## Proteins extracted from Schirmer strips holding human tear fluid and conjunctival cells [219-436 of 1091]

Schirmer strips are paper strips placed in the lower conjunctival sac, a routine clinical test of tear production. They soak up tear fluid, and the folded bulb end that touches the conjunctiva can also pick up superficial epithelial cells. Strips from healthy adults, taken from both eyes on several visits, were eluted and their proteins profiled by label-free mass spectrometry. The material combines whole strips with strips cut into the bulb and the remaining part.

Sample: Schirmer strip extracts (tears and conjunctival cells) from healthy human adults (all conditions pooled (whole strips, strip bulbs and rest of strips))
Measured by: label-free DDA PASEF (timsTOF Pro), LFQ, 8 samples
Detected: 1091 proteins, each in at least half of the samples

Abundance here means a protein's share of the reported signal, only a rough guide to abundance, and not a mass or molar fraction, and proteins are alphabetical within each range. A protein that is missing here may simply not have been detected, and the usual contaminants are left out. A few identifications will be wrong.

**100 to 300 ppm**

| Gene | Protein id | Protein |
| --- | --- | --- |
| A1BG | P04217 | Alpha-1B-glycoprotein |
| ABHD14B | Q96IU4 | Putative protein-lysine deacylase ABHD14B |
| ACTR2 | P61160 | Actin-related protein 2 |
| ADGRV1 | Q8WXG9 | Adhesion G-protein coupled receptor V1 |
| ADIRF | Q15847 | Adipogenesis regulatory factor |
| AFM | P43652 | Afamin |
| AHCY | P23526 | Adenosylhomocysteinase |
| AKR1C2 | P52895 | Aldo-keto reductase family 1 member C2 |
| ALDH1L1 | O75891 | Cytosolic 10-formyltetrahydrofolate dehydrogenase |
| ALDH9A1 | P49189 | 4-trimethylaminobutyraldehyde dehydrogenase |
| ANXA11 | P50995 | Annexin A11 |
| ANXA4 | P09525 | Annexin A4 |
| APOA2 | P02652 | Apolipoprotein A-II |
| APOBEC3A/APOBEC3B | P31941 | DNA dC->dU-editing enzyme APOBEC-3A |
| APRT | P07741 | Adenine phosphoribosyltransferase |
| ARF1/ARF3 | P84077 | ADP-ribosylation factor 1 |
| ARPC1B | O15143 | Actin-related protein 2/3 complex subunit 1B |
| ARPC4 | P59998 | Actin-related protein 2/3 complex subunit 4 |
| ATP5F1A | P25705 | ATP synthase F(1) complex subunit alpha, mitochondrial |
| ATP5F1B | P06576 | ATP synthase F(1) complex subunit beta, mitochondrial |
| CANT1 | Q8WVQ1 | Soluble calcium-activated nucleotidase 1 |
| CAPNS1 | P04632 | Calpain small subunit 1 |
| CAPS | Q13938 | Calcyphosin |
| CAPZA1 | P52907 | F-actin-capping protein subunit alpha-1 |
| CAPZA2 | P47755 | F-actin-capping protein subunit alpha-2 |
| CAPZB | P47756 | F-actin-capping protein subunit beta |
| CARHSP1 | Q9Y2V2 | Calcium-regulated heat-stable protein 1 |
| CAST | P20810 | Calpastatin |
| CD59 | P13987 | CD59 glycoprotein |
| CD9 | P21926 | CD9 antigen |
| CDC42 | P60953 | Cell division control protein 42 homolog |
| CDH1 | P12830 | Cadherin-1 |
| CFI | P05156 | Complement factor I |
| CRABP2 | P29373 | Cellular retinoic acid-binding protein 2 |
| CRIP1 | P50238 | Cysteine-rich protein 1 |
| CRIP2 | P52943 | Cysteine-rich protein 2 |
| CSTB | P04080 | Cystatin-B |
| CTSL | P07711 | Procathepsin L |
| DAG1 | Q14118 | Dystroglycan 1 |
| DBNL | Q9UJU6 | Drebrin-like protein |
| DSTN | P60981 | Destrin |
| EEF1D | P29692 | Elongation factor 1-delta |
| EFHD2 | Q96C19 | EF-hand domain-containing protein D2 |
| EIF4A1 | P60842 | Eukaryotic initiation factor 4A-I |
| EIF5A/EIF5AL1/EIF5A2 | P63241 | Eukaryotic translation initiation factor 5A-1 |
| EIF6 | P56537 | Eukaryotic translation initiation factor 6 |
| ESD | P10768 | S-formylglutathione hydrolase |
| FGA | P02671 | Fibrinogen alpha chain |
| FKBP1A | P62942 | Peptidyl-prolyl cis-trans isomerase FKBP1A |
| GALNT6 | Q8NCL4 | Polypeptide N-acetylgalactosaminyltransferase 6 |
| GANAB | Q14697 | Neutral alpha-glucosidase AB |
| GFUS | Q13630 | GDP-L-fucose synthase |
| GLG1 | Q92896 | Golgi apparatus protein 1 |
| GLO1 | Q04760 | Lactoylglutathione lyase |
| GLOD4 | Q9HC38 | Glyoxalase domain-containing protein 4 |
| GLRX | P35754 | Glutaredoxin-1 |
| GMDS | O60547 | GDP-mannose 4,6 dehydratase |
| GPX3 | P22352 | Glutathione peroxidase 3 |
| GRHPR | Q9UBQ7 | Glyoxylate reductase/hydroxypyruvate reductase |
| GSS | P48637 | Glutathione synthetase |
| H4C1 | P62805 | Histone H4 |
| HEXB | P07686 | Beta-hexosaminidase subunit beta |
| HINT1 | P49773 | Adenosine 5'-monophosphoramidase HINT1 |
| HMGB1/HMGB1P1 | P09429 | High mobility group protein B1 |
| HNRNPA1/HNRNPA1L2/HNRNPA1L3 | P09651 | Heterogeneous nuclear ribonucleoprotein A1 |
| HOPX | Q9BPY8 | Homeodomain-only protein |
| HRG | P04196 | Histidine-rich glycoprotein |
| HSP90B1 | P14625 | Endoplasmin |
| HSPA4 | P34932 | Heat shock 70 kDa protein 4 |
| HTRA1 | Q92743 | Serine protease HTRA1 |
| IGHG4 | P01861 | Immunoglobulin heavy constant gamma 4 |
| IGHV4-38-2/IGHV4-30-4/IGHV4-61/… | P0DP08 | Immunoglobulin heavy variable 4-38-2 |
| IGHV5-51/IGHV5-10-1 | A0A0C4DH38 | Immunoglobulin heavy variable 5-51 |
| IGKV1-8/IGKV1-9 | A0A0C4DH67 | Immunoglobulin kappa variable 1-8 |
| IGKV2-24/IGKV2D-24 | A0A0C4DH68 | Immunoglobulin kappa variable 2-24 |
| IGKV3-15 | P01624 | Immunoglobulin kappa variable 3-15 |
| IGKV3D-11/IGKV3-11 | A0A0A0MRZ8 | Immunoglobulin kappa variable 3D-11 |
| IGKV4-1 | P06312 | Immunoglobulin kappa variable 4-1 |
| IGLV3-21 | P80748 | Immunoglobulin lambda variable 3-21 |
| ITIH1 | P19827 | Inter-alpha-trypsin inhibitor heavy chain H1 |
| ITIH2 | P19823 | Inter-alpha-trypsin inhibitor heavy chain H2 |
| ITIH4 | Q14624 | Inter-alpha-trypsin inhibitor heavy chain H4 |
| IVL | P07476 | Involucrin |
| KYNU | Q16719 | Kynureninase |
| LMNA | P02545 | Prelamin-A/C |
| LSR | Q86X29 | Lipolysis-stimulated lipoprotein receptor |
| LTA4H | P09960 | Leukotriene A-4 hydrolase |
| LXN | Q9BS40 | Latexin |
| MPO | P05164 | Myeloperoxidase |
| MTPN | P58546 | Myotrophin |
| MUC16 | Q8WXI7 | Mucin-16 |
| MVP | Q14764 | Major vault protein |
| MYL12A/MYL12B | P19105 | Myosin regulatory light chain 12A |
| NAMPT | P43490 | Nicotinamide phosphoribosyltransferase |
| NANS | Q9NR45 | N-acetylneuraminate-9-phosphate synthase |
| NAP1L4 | Q99733 | Nucleosome assembly protein 1-like 4 |
| NCCRP1 | Q6ZVX7 | F-box only protein 50 |
| NDRG2 | Q9UN36 | Protein NDRG2 |
| NIT2 | Q9NQR4 | Omega-amidase NIT2 |
| NPC2 | P61916 | NPC intracellular cholesterol transporter 2 |
| NPEPPS | P55786 | Puromycin-sensitive aminopeptidase |
| NQO1 | P15559 | NAD(P)H dehydrogenase [quinone] 1 |
| PA2G4 | Q9UQ80 | Proliferation-associated protein 2G4 |
| PAFAH1B1 | P43034 | Platelet-activating factor acetylhydrolase IB subunit beta |
| PCBP1 | Q15365 | Poly(rC)-binding protein 1 |
| PDCD6IP | Q8WUM4 | Programmed cell death 6-interacting protein |
| PDLIM5 | Q96HC4 | PDZ and LIM domain protein 5 |
| PDXK | O00764 | Pyridoxal kinase |
| PEPD | P12955 | Xaa-Pro dipeptidase |
| PGLS | O95336 | 6-phosphogluconolactonase |
| PLEC | Q15149 | Plectin |
| PLTP | P55058 | Phospholipid transfer protein |
| PPA1 | Q15181 | Inorganic pyrophosphatase |
| PPIB | P23284 | Peptidyl-prolyl cis-trans isomerase B |
| PPP1CB | P62140 | Serine/threonine-protein phosphatase PP1-beta catalytic subunit |
| PREP | P48147 | Prolyl endopeptidase |
| PRKCSH | P14314 | Glucosidase 2 subunit beta |
| PRR27 | Q6MZM9 | Proline-rich protein 27 |
| PRSS8 | Q16651 | Prostasin |
| PSMA1 | P25786 | Proteasome subunit alpha type-1 |
| PSMA2 | P25787 | Proteasome subunit alpha type-2 |
| PSMA5 | P28066 | Proteasome subunit alpha type-5 |
| PSMA6 | P60900 | Proteasome subunit alpha type-6 |
| PSMB1 | P20618 | Proteasome subunit beta type-1 |
| PSMB8 | P28062 | Proteasome subunit beta type-8 |
| PSME1 | Q06323 | Proteasome activator complex subunit 1 |
| PSME2 | Q9UL46 | Proteasome activator complex subunit 2 |
| PTGES3 | Q15185 | Prostaglandin E synthase 3 |
| PTMA | P06454 | Prothymosin alpha |
| RAB1A | P62820 | Ras-related protein Rab-1A |
| RAB6A/RAB6B | P20340 | Ras-related protein Rab-6A |
| RACK1 | P63244 | Small ribosomal subunit protein RACK1 |
| RAN | P62826 | GTP-binding nuclear protein Ran |
| RCN1 | Q15293 | Reticulocalbin-1 |
| RHOC | P08134 | Rho-related GTP-binding protein RhoC |
| RNASET2 | O00584 | Ribonuclease T2 |
| RPLP0/RPLP0P6 | P05388 | Large ribosomal subunit protein uL10 |
| RPLP1 | P05386 | Large ribosomal subunit protein P1 |
| RPS12 | P25398 | Small ribosomal subunit protein eS12 |
| RPSA | P08865 | Small ribosomal subunit protein uS2 |
| S100P | P25815 | Protein S100-P |
| SCIN | Q9Y6U3 | Scinderin |
| SDF4 | Q9BRK5 | 45 kDa calcium-binding protein |
| SERPINF1 | P36955 | Pigment epithelium-derived factor |
| SERPING1 | P05155 | Plasma protease C1 inhibitor |
| SH3BGRL | O75368 | Adapter SH3BGRL |
| SHMT1 | P34896 | Serine hydroxymethyltransferase, cytosolic |
| ST13/ST13P5/ST13P4 | P50502 | Hsc70-interacting protein |
| STIP1 | P31948 | Stress-induced-phosphoprotein 1 |
| TALDO1 | P37837 | Transaldolase |
| TFF1 | P04155 | Trefoil factor 1 |
| TTR | P02766 | Transthyretin |
| TXNDC17 | Q9BRA2 | Thioredoxin domain-containing protein 17 |
| TXNL1 | O43396 | Thioredoxin-like protein 1 |
| UGP2 | Q16851 | UTP--glucose-1-phosphate uridylyltransferase |
| USP5 | P45974 | Ubiquitin carboxyl-terminal hydrolase 5 |
| VCL | P18206 | Vinculin |
| VIM | P08670 | Vimentin |
| VTN | P04004 | Vitronectin |
| ZNF185 | O15231 | Zinc finger protein 185 |

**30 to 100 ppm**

| Gene | Protein id | Description |
| --- | --- | --- |
| ACO2 | Q99798 | Aconitate hydratase, mitochondrial |
| ACP1 | P24666 | Low molecular weight phosphotyrosine protein phosphatase |
| ADSS2 | P30520 | Adenylosuccinate synthetase isozyme 2 |
| APEH | P13798 | Acylamino-acid-releasing enzyme |
| APOD | P05090 | Apolipoprotein D |
| ARPC2 | O15144 | Actin-related protein 2/3 complex subunit 2 |
| ATP6V1A | P38606 | V-type proton ATPase catalytic subunit A |
| ATP6V1B2 | P21281 | V-type proton ATPase subunit B, brain isoform |
| BDH2 | Q9BUT1 | Dehydrogenase/reductase SDR family member 6 |
| BLVRB | P30043 | Flavin reductase (NADPH) |
| CCT8 | P50990 | T-complex protein 1 subunit theta |
| CRYZ | Q08257 | Quinone oxidoreductase |
| CTSC | P53634 | Dipeptidyl peptidase 1 |
| CTTN | Q14247 | Src substrate cortactin |
| DCTN2 | Q13561 | Dynactin subunit 2 |
| DDAH2 | O95865 | Putative hydrolase DDAH2 |
| DDB1 | Q16531 | DNA damage-binding protein 1 |
| F12 | P00748 | Coagulation factor XII |
| G6PD | P11413 | Glucose-6-phosphate 1-dehydrogenase |
| GALM | Q96C23 | Galactose mutarotase |
| GNAI2 | P04899 | Guanine nucleotide-binding protein G(i) subunit alpha-2 |
| GNPTG | Q9UJJ9 | N-acetylglucosamine-1-phosphotransferase subunit gamma |
| HNRNPD | Q14103 | Heterogeneous nuclear ribonucleoprotein D0 |
| HYOU1 | Q9Y4L1 | Hypoxia up-regulated protein 1 |
| IGHG2 | P01859 | Immunoglobulin heavy constant gamma 2 |
| IGHV3-72 | A0A0B4J1Y9 | Immunoglobulin heavy variable 3-72 |
| IGKV1-6 | A0A0C4DH72 | Immunoglobulin kappa variable 1-6 |
| MSN | P26038 | Moesin |
| MTAP | Q13126 | S-methyl-5'-thioadenosine phosphorylase |
| NACA | E9PAV3 | Nascent polypeptide-associated complex subunit alpha, muscle-specific form |
| NEDD8 | Q15843 | Ubiquitin-like protein NEDD8 |
| NIBAN2 | Q96TA1 | Protein Niban 2 |
| NSF | P46459 | Vesicle-fusing ATPase |
| OTUB1 | Q96FW1 | Ubiquitin thioesterase OTUB1 |
| PAM | P19021 | Peptidyl-glycine alpha-amidating monooxygenase |
| PDIA6 | Q15084 | Protein disulfide-isomerase A6 |
| PGM1 | P36871 | Phosphoglucomutase-1 |
| PHPT1 | Q9NRX4 | 14 kDa phosphohistidine phosphatase |
| PI3 | P19957 | Elafin |
| PPP1R7 | Q15435 | Protein phosphatase 1 regulatory subunit 7 |
| PSMA3 | P25788 | Proteasome subunit alpha type-3 |
| PSMB4 | P28070 | Proteasome subunit beta type-4 |
| RAP1B/RAP1BL | P61224 | Ras-related protein Rap-1b |
| RBP4 | P02753 | Retinol-binding protein 4 |
| RPL7A | P62424 | Large ribosomal subunit protein eL8 |
| RPS3A | P61247 | Small ribosomal subunit protein eS1 |
| SAA1/SAA2 | P0DJI8 | Serum amyloid A-1 protein |
| SARG | Q9BW04 | Specifically androgen-regulated gene protein |
| SLC12A2 | P55011 | Solute carrier family 12 member 2 |
| TPD52 | P55327 | Tumor protein D52 |
| TRIM29 | Q14134 | Tripartite motif-containing protein 29 |
| TSTD1 | Q8NFU3 | Thiosulfate:glutathione sulfurtransferase |
| TUBA4A | P68366 | Tubulin alpha-4A chain |
| TUBB8 | Q3ZCM7 | Tubulin beta-8 chain |
| TWF1 | Q12792 | Twinfilin-1 |
| UBE2N | P61088 | Ubiquitin-conjugating enzyme E2 N |
| UFM1 | P61960 | Ubiquitin-fold modifier 1 |
| YWHAG | P61981 | 14-3-3 protein gamma |